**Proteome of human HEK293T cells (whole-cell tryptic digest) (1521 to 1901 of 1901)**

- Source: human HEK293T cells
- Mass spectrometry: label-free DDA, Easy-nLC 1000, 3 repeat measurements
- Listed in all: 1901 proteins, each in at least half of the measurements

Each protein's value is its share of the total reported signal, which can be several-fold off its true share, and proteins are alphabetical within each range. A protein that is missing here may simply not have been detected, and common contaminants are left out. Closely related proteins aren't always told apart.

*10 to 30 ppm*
gene	protein id	description
ACAA2	P42765	3-ketoacyl-CoA thiolase, mitochondrial
ACADVL	P49748	Very long-chain specific acyl-CoA dehydrogenase, mitochondrial
ADD1	P35611	Alpha-adducin
ADI1	Q9BV57	Acireductone dioxygenase
ADNP	Q9H2P0	Activity-dependent neuroprotector homeobox protein
AFDN	P55196	Afadin
AFG3L2	Q9Y4W6	Mitochondrial inner membrane m-AAA protease component AFG3L2
AGAP3/AGAP1	Q96P47	Arf-GAP with GTPase, ANK repeat and PH domain-containing protein 3
AGL	P35573	Glycogen debranching enzyme
AHNAK	Q09666	Neuroblast differentiation-associated protein AHNAK
ALDH1A2/ALDH1A3	O94788	Retinal dehydrogenase 2
ANKRD17	O75179	Ankyrin repeat domain-containing protein 17
ANXA4	P09525	Annexin A4
AP1M1	Q9BXS5	AP-1 complex subunit mu-1
AP3D1	O14617	AP-3 complex subunit delta-1
ARFIP1	P53367	Arfaptin-1
ARHGAP17	Q68EM7	Rho GTPase-activating protein 17
ARMCX3	Q9UH62	Armadillo repeat-containing X-linked protein 3
ASF1A	Q9Y294	Histone chaperone ASF1A
ATG3	Q9NT62	Ubiquitin-like-conjugating enzyme ATG3
ATL3	Q6DD88	Atlastin-3
ATP6V0A1	Q93050	V-type proton ATPase 116 kDa subunit a 1
ATP6V1G1	O75348	V-type proton ATPase subunit G 1
ATP6V1H	Q9UI12	V-type proton ATPase subunit H
AURKB	Q96GD4	Aurora kinase B
BAX	Q07812	Apoptosis regulator BAX
BAZ1A	Q9NRL2	Bromodomain adjacent to zinc finger domain protein 1A
BAZ1B	Q9UIG0	Tyrosine-protein kinase BAZ1B
BDH2	Q9BUT1	Dehydrogenase/reductase SDR family member 6
BMS1	Q14692	Ribosome biogenesis protein BMS1 homolog
BOD1/BOD1L1	Q96IK1	Biorientation of chromosomes in cell division protein 1
CASP3	P42574	Caspase-3
CAT	P04040	Catalase
CCDC86	Q9H6F5	Coiled-coil domain-containing protein 86
CDC123	O75794	Translation initiation factor eIF2 assembly protein
CDK9	P50750	Cyclin-dependent kinase 9
CEBPZ	Q03701	CCAAT/enhancer-binding protein zeta
CENPH	Q9H3R5	Centromere protein H
CEP170	Q5SW79	Centrosomal protein of 170 kDa
CFDP1	Q9UEE9	Craniofacial development protein 1
CHAF1B	Q13112	Chromatin assembly factor 1 subunit B
CHCHD1	Q96BP2	Small ribosomal subunit protein mS37
CKAP2	Q8WWK9	Cytoskeleton-associated protein 2
CKS1B	P61024	Cyclin-dependent kinases regulatory subunit 1
CNN2	Q99439	Calponin-2
COA7	Q96BR5	Cytochrome c oxidase assembly factor 7
COIL	P38432	Coilin
COPG2	Q9UBF2	Coatomer subunit gamma-2
CPSF1	Q10570	Cleavage and polyadenylation specificity factor subunit 1
CPSF3	Q9UKF6	Cleavage and polyadenylation specificity factor subunit 3
CRK	P46108	Adapter molecule crk
CRNKL1	Q9BZJ0	Crooked neck-like protein 1
CRYZ	Q08257	Quinone oxidoreductase
CSK	P41240	Tyrosine-protein kinase CSK
CSNK1E/CSNK1D	P49674	Casein kinase I isoform epsilon
CTNNB1	P35222	Catenin beta-1
CTNND1	O60716	Catenin delta-1
CTSB	P07858	Cathepsin B
CTSD	P07339	Cathepsin D
CUL5	Q93034	Cullin-5
DCTN3	O75935	Dynactin subunit 3
DCUN1D5	Q9BTE7	DCN1-like protein 5
DDX24	Q9GZR7	ATP-dependent RNA helicase DDX24
DDX39A	O00148	ATP-dependent RNA helicase DDX39A
DDX54	Q8TDD1	ATP-dependent RNA helicase DDX54
DHRS7B	Q6IAN0	Dehydrogenase/reductase SDR family member 7B
DHX16	O60231	Pre-mRNA-splicing factor ATP-dependent RNA helicase DHX16
DIDO1	Q9BTC0	Death-inducer obliterator 1
DNAJC9	Q8WXX5	DnaJ homolog subfamily C member 9
DUSP3	P51452	Dual specificity protein phosphatase 3
EHD4	Q9H223	EH domain-containing protein 4
EIF1AD	Q8N9N8	Probable RNA-binding protein EIF1AD
EIF2B2	P49770	Translation initiation factor eIF2B subunit beta
EIF2D	P41214	Eukaryotic translation initiation factor 2D
EMC6	Q9BV81	ER membrane protein complex subunit 6
EPS15L1	Q9UBC2	Epidermal growth factor receptor substrate 15-like 1
ESF1	Q9H501	ESF1 homolog
ESYT2	A0FGR8	Extended synaptotagmin-2
FAF1	Q9UNN5	FAS-associated factor 1
FAH	P16930	Fumarylacetoacetase
FAM114A2	Q9NRY5	Protein FAM114A2
FAM120A	Q9NZB2	Constitutive coactivator of PPAR-gamma-like protein 1
FANCD2	Q9BXW9	Fanconi anemia group D2 protein
FANCI	Q9NVI1	Fanconi anemia group I protein
FERMT2	Q96AC1	Fermitin family homolog 2
FKBP2	P26885	Peptidyl-prolyl cis-trans isomerase FKBP2
FTO	Q9C0B1	Alpha-ketoglutarate-dependent dioxygenase FTO
FXR1	P51114	RNA-binding protein FXR1
FXR2	P51116	RNA-binding protein FXR2
GEMIN6	Q8WXD5	Gem-associated protein 6
GFM1	Q96RP9	Elongation factor G, mitochondrial
GINS4	Q9BRT9	DNA replication complex GINS protein SLD5
GMPPB	Q9Y5P6	Mannose-1-phosphate guanylyltransferase catalytic subunit beta
GNA14/GNAQ/GNA11	O95837	Guanine nucleotide-binding protein subunit alpha-14
GNPNAT1	Q96EK6	Glucosamine 6-phosphate N-acetyltransferase
GPATCH4	Q5T3I0	G patch domain-containing protein 4
GPD1L	Q8N335	Glycerol-3-phosphate dehydrogenase 1-like protein
GPD2	P43304	Glycerol-3-phosphate dehydrogenase, mitochondrial
GTPBP6	O43824	Putative GTP-binding protein 6
GYG1	P46976	Glycogenin-1
HCCS	P53701	Holocytochrome c-type synthase
HDDC2	Q7Z4H3	5'-deoxynucleotidase HDDC2
HEATR3	Q7Z4Q2	HEAT repeat-containing protein 3
HMGA1	P17096	High mobility group protein HMG-I/HMG-Y
HMGCL	P35914	Hydroxymethylglutaryl-CoA lyase, mitochondrial
HMGN2/HMGN3	P05204	Non-histone chromosomal protein HMG-17
HMGN5	P82970	High mobility group nucleosome-binding domain-containing protein 5
HMOX2	P30519	Heme oxygenase 2
HNRNPUL2	Q1KMD3	Heterogeneous nuclear ribonucleoprotein U-like protein 2
HSD17B11	Q8NBQ5	Estradiol 17-beta-dehydrogenase 11
HSDL2	Q6YN16	Hydroxysteroid dehydrogenase-like protein 2
HSPA14	Q0VDF9	Heat shock 70 kDa protein 14
IDH3B	O43837	Isocitrate dehydrogenase [NAD] subunit beta, mitochondrial
IDI1	Q13907	Isopentenyl-diphosphate Delta-isomerase 1
IFT27	Q9BW83	Intraflagellar transport protein 27 homolog
IGF2BP2	Q9Y6M1	Insulin-like growth factor 2 mRNA-binding protein 2
ITGB1	P05556	Integrin beta-1
JAGN1	Q8N5M9	Protein jagunal homolog 1
JUP	P14923	Junction plakoglobin
KIF23	Q02241	Kinesin-like protein KIF23
KIF2A	O00139	Kinesin-like protein KIF2A
KIF4A/KIF4B	O95239	Chromosome-associated kinesin KIF4A
KLC1	Q07866	Kinesin light chain 1
KLC2	Q9H0B6	Kinesin light chain 2
KPNA1	P52294	Importin subunit alpha-5
KPNA3	O00505	Importin subunit alpha-4
LAGE3	Q14657	EKC/KEOPS complex subunit LAGE3
LAMC1	P11047	Laminin subunit gamma-1
LANCL1	O43813	Glutathione S-transferase LANCL1
LARP4	Q71RC2	La-related protein 4
LRPAP1	P30533	Alpha-2-macroglobulin receptor-associated protein
LRRC40	Q9H9A6	Leucine-rich repeat-containing protein 40
LTV1	Q96GA3	Protein LTV1 homolog
LUC7L	Q9NQ29	Putative RNA-binding protein Luc7-like 1
MAP2K1	Q02750	Dual specificity mitogen-activated protein kinase kinase 1
MAP2K3/MAP2K6	P46734	Dual specificity mitogen-activated protein kinase kinase 3
MCAT	Q8IVS2	Malonyl-CoA-acyl carrier protein transacylase, mitochondrial
METAP1	P53582	Methionine aminopeptidase 1
MGME1	Q9BQP7	Mitochondrial genome maintenance exonuclease 1
MIA3	Q5JRA6	Transport and Golgi organization protein 1 homolog
MMS19	Q96T76	MMS19 nucleotide excision repair protein homolog
MMTAG2	Q9BU76	Multiple myeloma tumor-associated protein 2
MOV10	Q9HCE1	Helicase MOV-10
MPHOSPH10	O00566	U3 small nucleolar ribonucleoprotein protein MPP10
MPI	P34949	Mannose-6-phosphate isomerase
MPZL1	O95297	Myelin protein zero-like protein 1
MRPL27	Q9P0M9	Large ribosomal subunit protein bL27m
MRPL3	P09001	Large ribosomal subunit protein uL3m
MRPL43	Q8N983	Large ribosomal subunit protein mL43
MRPS16	Q9Y3D3	Small ribosomal subunit protein bS16m
MRPS27	Q92552	Small ribosomal subunit protein mS27
MRRF	Q96E11	Ribosome-recycling factor, mitochondrial
MT1X/MT1G/MT2A/…	P80297	Metallothionein-1X
NCDN	Q9UBB6	Neurochondrin
NCSTN	Q92542	Nicastrin
NDUFV1	P49821	NADH dehydrogenase [ubiquinone] flavoprotein 1, mitochondrial
NELFE	P18615	Negative elongation factor E
NFU1	Q9UMS0	NFU1 iron-sulfur cluster scaffold homolog, mitochondrial
NGDN	Q8NEJ9	Neuroguidin
NIBAN2	Q96TA1	Protein Niban 2
NOL6	Q9H6R4	Nucleolar protein 6
NQO2	P16083	Ribosyldihydronicotinamide dehydrogenase [quinone]
NRDC	O43847	Nardilysin
NSDHL	Q15738	Sterol-4-alpha-carboxylate 3-dehydrogenase, decarboxylating
NT5DC2	Q9H857	5'-nucleotidase domain-containing protein 2
NUBP1	P53384	Cytosolic Fe-S cluster assembly factor NUBP1
NUDT15	Q9NV35	Nucleotide triphosphate diphosphatase NUDT15
NUDT9	Q9BW91	ADP-ribose pyrophosphatase, mitochondrial
NUP107	P57740	Nuclear pore complex protein Nup107
NUP133	Q8WUM0	Nuclear pore complex protein Nup133
NUP214	P35658	Nuclear pore complex protein Nup214
NUP85	Q9BW27	Nuclear pore complex protein Nup85
NUP88	Q99567	Nuclear pore complex protein Nup88
OXSR1	O95747	Serine/threonine-protein kinase OSR1
P4HA2	O15460	Prolyl 4-hydroxylase subunit alpha-2
PAWR	Q96IZ0	PRKC apoptosis WT1 regulator protein
PDCL3	Q9H2J4	Phosducin-like protein 3
PDHX	O00330	Pyruvate dehydrogenase protein X component, mitochondrial
PDK3	Q15120	[Pyruvate dehydrogenase (acetyl-transferring)] kinase isozyme 3, mitochondrial
PELO	Q9BRX2	Protein pelota homolog
PFDN5	Q99471	Prefoldin subunit 5
PGM3	O95394	Phosphoacetylglucosamine mutase
PHAX	Q9H814	Phosphorylated adapter RNA export protein
PLOD2	O00469	Procollagen-lysine,2-oxoglutarate 5-dioxygenase 2
PLPBP	O94903	Pyridoxal phosphate homeostasis protein
PM20D2	Q8IYS1	Xaa-Arg dipeptidase
PNPT1	Q8TCS8	Polyribonucleotide nucleotidyltransferase 1, mitochondrial
POLDIP2	Q9Y2S7	Polymerase delta-interacting protein 2
POP1	Q99575	Ribonucleases P/MRP protein subunit POP1
POU2F1	P14859	POU domain, class 2, transcription factor 1
PPIL3	Q9H2H8	Peptidyl-prolyl cis-trans isomerase-like 3
PPIL4	Q8WUA2	Peptidyl-prolyl cis-trans isomerase-like 4
PPM1F	P49593	Protein phosphatase 1F
PPME1	Q9Y570	Protein phosphatase methylesterase 1
PPP1R12A	O14974	Protein phosphatase 1 regulatory subunit 12A
PPP2R1B	P30154	Serine/threonine-protein phosphatase 2A 65 kDa regulatory subunit A beta isoform
PPP4R3A/PPP4R3B	Q6IN85	Serine/threonine-protein phosphatase 4 regulatory subunit 3A
PPP6R1	Q9UPN7	Serine/threonine-protein phosphatase 6 regulatory subunit 1
PREP	P48147	Prolyl endopeptidase
PRIM1	P49642	DNA primase small subunit
PRIM2	P49643	DNA primase large subunit
PRKAA2/PRKAA1	P54646	5'-AMP-activated protein kinase catalytic subunit alpha-2
PRKACB/PRKACA	P22694	cAMP-dependent protein kinase catalytic subunit beta
PRKAR1A	P10644	cAMP-dependent protein kinase type I-alpha regulatory subunit
PRKRA	O75569	Interferon-inducible double-stranded RNA-dependent protein kinase activator A
PRMT3	O60678	Protein arginine N-methyltransferase 3
PRPF40A	O75400	Pre-mRNA-processing factor 40 homolog A
PTP4A2/PTP4A1	Q12974	Protein tyrosine phosphatase type IVA 2
PTPN23	Q9H3S7	Tyrosine-protein phosphatase non-receptor type 23
PUS1	Q9Y606	Pseudouridylate synthase 1 homolog
PUS7	Q96PZ0	Pseudouridylate synthase 7 homolog
PYGB	P11216	Glycogen phosphorylase, brain form
QRICH1	Q2TAL8	Transcriptional regulator QRICH1
RAB18	Q9NP72	Ras-related protein Rab-18
RAB1A/RAB1C/RAB13/…	P62820	Ras-related protein Rab-1A
RAB2B	Q8WUD1	Ras-related protein Rab-2B
RAB35	Q15286	Ras-related protein Rab-35
RAB3GAP2	Q9H2M9	Rab3 GTPase-activating protein non-catalytic subunit
RABGGTA	Q92696	Geranylgeranyl transferase type-2 subunit alpha
RACGAP1	Q9H0H5	Rac GTPase-activating protein 1
RALA	P11233	Ras-related protein Ral-A
RANBP3	Q9H6Z4	Ran-binding protein 3
RAP1GDS1	P52306	Rap1 GTPase-GDP dissociation stimulator 1
RECQL	P46063	ATP-dependent DNA helicase Q1
RELA	Q04206	Transcription factor p65
RHEB	Q15382	GTP-binding protein Rheb
RIF1	Q5UIP0	Telomere-associated protein RIF1
RIOX2	Q8IUF8	Ribosomal oxygenase 2
RNF126	Q9BV68	E3 ubiquitin-protein ligase RNF126
RNF2	Q99496	E3 ubiquitin-protein ligase RING2
RNF20	Q5VTR2	E3 ubiquitin-protein ligase BRE1A
RNF40	O75150	E3 ubiquitin-protein ligase BRE1B
RRAS2	P62070	Ras-related protein R-Ras2
SAMHD1	Q9Y3Z3	Deoxynucleoside triphosphate triphosphohydrolase SAMHD1
SARS2	Q9NP81	Serine--tRNA ligase, mitochondrial
SART3	Q15020	Spliceosome associated factor 3, U4/U6 recycling protein
SBNO1/SBNO2	A3KN83	Protein strawberry notch homolog 1
SCAMP2	O15127	Secretory carrier-associated membrane protein 2
SCCPDH	Q8NBX0	Saccharopine dehydrogenase-like oxidoreductase
SCO2	O43819	Protein SCO2 homolog, mitochondrial
SCRN1	Q12765	Secernin-1
SCYL2	Q6P3W7	SCY1-like protein 2
SEC23IP	Q9Y6Y8	SEC23-interacting protein
SEC24C	P53992	Protein transport protein Sec24C
SEC62	Q99442	Translocation protein SEC62
SEC63	Q9UGP8	Translocation protein SEC63 homolog
SEPTIN6	Q14141	Septin-6
SETD3	Q86TU7	Actin-histidine N-methyltransferase
SFXN4	Q6P4A7	Sideroflexin-4
SIN3A	Q96ST3	Paired amphipathic helix protein Sin3a
SLC12A2	P55011	Solute carrier family 12 member 2
SLC25A20	O43772	Mitochondrial carnitine/acylcarnitine carrier protein
SMCHD1	A6NHR9	Structural maintenance of chromosomes flexible hinge domain-containing protein 1
SNAP23	O00161	Synaptosomal-associated protein 23
SNCA	P37840	Alpha-synuclein
SNF8	Q96H20	Vacuolar-sorting protein SNF8
SNX27	Q96L92	Sorting nexin-27
SNX3	O60493	Sorting nexin-3
SNX9	Q9Y5X1	Sorting nexin-9
SON	P18583	Protein SON
SPTLC1	O15269	Serine palmitoyltransferase 1
SPTLC2	O15270	Serine palmitoyltransferase 2
SQSTM1	Q13501	Sequestosome-1
STAM	Q92783	Signal transducing adapter molecule 1
STK4/STK3	Q13043	Serine/threonine-protein kinase 4
STRN4	Q9NRL3	Striatin-4
SUPV3L1	Q8IYB8	ATP-dependent RNA helicase SUPV3L1, mitochondrial
SYMPK	Q92797	Symplekin
SYNE2	Q8WXH0	Nesprin-2
TACC3	Q9Y6A5	Transforming acidic coiled-coil-containing protein 3
TAF10	Q12962	Transcription initiation factor TFIID subunit 10
TBC1D15	Q8TC07	TBC1 domain family member 15
TBCD	Q9BTW9	Tubulin-specific chaperone D
TCAF1	Q9Y4C2	TRPM8 channel-associated factor 1
TERF2IP	Q9NYB0	Telomeric repeat-binding factor 2-interacting protein 1
TES	Q9UGI8	Testin
TIA1	P31483	Cytotoxic granule associated RNA binding protein TIA1
TJP2	Q9UDY2	Tight junction protein 2
TMEM214	Q6NUQ4	Transmembrane protein 214
TPX2	Q9ULW0	Targeting protein for Xklp2
TRAPPC3	O43617	Trafficking protein particle complex subunit 3
TRIM25	Q14258	E3 ubiquitin/ISG15 ligase TRIM25
TRIP12	Q14669	E3 ubiquitin-protein ligase TRIP12
TRIP13	Q15645	Pachytene checkpoint protein 2 homolog
TRMT1	Q9NXH9	tRNA (guanine(26)-N(2))-dimethyltransferase
TRMT1L	Q7Z2T5	tRNA (guanine(27)-N(2))-dimethyltransferase
TTI1	O43156	TELO2-interacting protein 1 homolog
TWF2	Q6IBS0	Twinfilin-2
TYMS	P04818	Thymidylate synthase
UAP1	Q16222	UDP-N-acetylhexosamine pyrophosphorylase
UBA5	Q9GZZ9	Ubiquitin-like modifier-activating enzyme 5
UBA6	A0AVT1	Ubiquitin-like modifier-activating enzyme 6
UBE2O	Q9C0C9	(E3-independent) E2 ubiquitin-conjugating enzyme
UBL4A	P11441	Ubiquitin-like protein 4A
UBLCP1	Q8WVY7	Ubiquitin-like domain-containing CTD phosphatase 1
UBR4	Q5T4S7	E3 ubiquitin-protein ligase UBR4
UCHL3	P15374	Ubiquitin carboxyl-terminal hydrolase isozyme L3
UGGT1	Q9NYU2	UDP-glucose:glycoprotein glucosyltransferase 1
UPF3B	Q9BZI7	Regulator of nonsense transcripts 3B
USP19	O94966	Ubiquitin carboxyl-terminal hydrolase 19
UTP15	Q8TED0	U3 small nucleolar RNA-associated protein 15 homolog
UTP20	O75691	Small subunit processome component 20 homolog
UTP25	Q68CQ4	U3 small nucleolar RNA-associated protein 25 homolog
UTP6	Q9NYH9	U3 small nucleolar RNA-associated protein 6 homolog
VAMP3/VAMP2/VAMP1	Q15836	Vesicle-associated membrane protein 3
VPS28	Q9UK41	Vacuolar protein sorting-associated protein 28 homolog
VTI1B	Q9UEU0	Vesicle transport through interaction with t-SNAREs homolog 1B
WDR26	Q9H7D7	WD repeat-containing protein 26
WDR6	Q9NNW5	tRNA (34-2'-O)-methyltransferase regulator WDR6
WDR77	Q9BQA1	Methylosome protein WDR77
WTAP	Q15007	Pre-mRNA-splicing regulator WTAP
XAB2	Q9HCS7	Pre-mRNA-splicing factor SYF1
XPNPEP1	Q9NQW7	Xaa-Pro aminopeptidase 1
YIF1B	Q5BJH7	Protein YIF1B
YLPM1	P49750	YLP motif-containing protein 1
ZNF428	Q96B54	Zinc finger protein 428

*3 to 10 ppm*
gene	accession	name
ACOT1/ACOT2	Q86TX2	Acyl-coenzyme A thioesterase 1
ALDH16A1	Q8IZ83	Aldehyde dehydrogenase family 16 member A1
APPL1	Q9UKG1	DCC-interacting protein 13-alpha
ASCC3	Q8N3C0	Activating signal cointegrator 1 complex subunit 3
ASMTL	O95671	Probable bifunctional dTTP/UTP pyrophosphatase/methyltransferase protein
BAIAP2L1	Q9UHR4	BAR/IMD domain-containing adapter protein 2-like 1
BRAT1	Q6PJG6	Integrator complex assembly factor BRAT1
BRD4	O60885	Bromodomain-containing protein 4
CCDC59	Q9P031	Thyroid transcription factor 1-associated protein 26
CORO1B	Q9BR76	Coronin-1B
CPT2	P23786	Carnitine O-palmitoyltransferase 2, mitochondrial
CWC22	Q9HCG8	Pre-mRNA-splicing factor CWC22 homolog
DHX29	Q7Z478	ATP-dependent RNA helicase DHX29
DLG1	Q12959	Disks large homolog 1
DNAJC10	Q8IXB1	DnaJ homolog subfamily C member 10
DPP9	Q86TI2	Dipeptidyl peptidase 9
EDC3	Q96F86	Enhancer of mRNA-decapping protein 3
EEA1	Q15075	Early endosome antigen 1
EGLN1	Q9GZT9	Egl nine homolog 1
ELP2	Q6IA86	Elongator complex protein 2
EXOC4	Q96A65	Exocyst complex component 4
GUK1	Q16774	Guanylate kinase
HBS1L	Q9Y450	HBS1-like protein
HNRNPLL	Q8WVV9	Heterogeneous nuclear ribonucleoprotein L-like
HSD17B12	Q53GQ0	Very-long-chain 3-oxoacyl-CoA reductase
INF2	Q27J81	Inverted formin-2
IRGQ	Q8WZA9	Immunity-related GTPase family Q protein
KDM3B	Q7LBC6	Lysine-specific demethylase 3B
KIFC1	Q9BW19	Kinesin-like protein KIFC1
MACF1	Q9UPN3	Microtubule-actin cross-linking factor 1, isoforms 1/2/3/4/5
MOGS	Q13724	Mannosyl-oligosaccharide glucosidase
MRPS24	Q96EL2	Small ribosomal subunit protein uS3m
MTX1	Q13505	Metaxin-1
MYO1D	O94832	Unconventional myosin-Id
NADK2	Q4G0N4	NAD kinase 2, mitochondrial
OCLN	Q16625	Occludin
OGFR	Q9NZT2	Opioid growth factor receptor
OSBPL9	Q96SU4	Oxysterol-binding protein-related protein 9
PCLAF	Q15004	PCNA-associated factor
PDCD4	Q53EL6	Programmed cell death protein 4
PWP2	Q15269	Periodic tryptophan protein 2 homolog
RAB5B	P61020	Ras-related protein Rab-5B
RBM15	Q96T37	RNA-binding protein 15
RDH14	Q9HBH5	Retinol dehydrogenase 14
RNASEH2A	O75792	Ribonuclease H2 subunit A
RNF214	Q8ND24	RING finger protein 214
RRP8	O43159	Ribosomal RNA-processing protein 8
SEC16A	O15027	Protein transport protein Sec16A
SLC27A4	Q6P1M0	Long-chain fatty acid transport protein 4
SMARCA4	P51532	SWI/SNF-related matrix-associated actin-dependent regulator of chromatin subfamily A member 4
SNAPIN	O95295	SNARE-associated protein Snapin
SNX1	Q13596	Sorting nexin-1
TAB2	Q9NYJ8	TGF-beta-activated kinase 1 and MAP3K7-binding protein 2
TAX1BP1	Q86VP1	Tax1-binding protein 1
TCEAL4	Q96EI5	Transcription elongation factor A protein-like 4
TRMT6	Q9UJA5	tRNA (adenine(58)-N(1))-methyltransferase non-catalytic subunit TRM6
TTC38	Q5R3I4	Tetratricopeptide repeat protein 38
TTF2	Q9UNY4	Transcription termination factor 2
UBE4B	O95155	Ubiquitin conjugation factor E4 B
WDHD1	O75717	WD repeat and HMG-box DNA-binding protein 1
ZC3H18	Q86VM9	Zinc finger CCCH domain-containing protein 18
ZMPSTE24	O75844	CAAX prenyl protease 1 homolog
ZW10	O43264	Centromere/kinetochore protein zw10 homolog

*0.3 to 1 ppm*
gene name	protein id	name
SRSF4	Q08170	Serine/arginine-rich splicing factor 4
TMEM97	Q5BJF2	Sigma intracellular receptor 2